Title: OS9 endoplasmic reticulum lectin (OS9), Macaca mulatta

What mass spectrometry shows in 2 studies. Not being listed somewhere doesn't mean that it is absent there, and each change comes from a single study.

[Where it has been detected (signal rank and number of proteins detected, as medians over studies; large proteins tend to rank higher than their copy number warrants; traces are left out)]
cecum  rank 3700 of 6500 (1 study)

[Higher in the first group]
albumin-depleted amniotic fluid from pregnant rhesus macaques; gestation day 110 vs day 85: 2.6-fold (n=7)
albumin-depleted amniotic fluid from pregnant rhesus macaques; gestation day 135 vs day 85: 3.1-fold (n=7)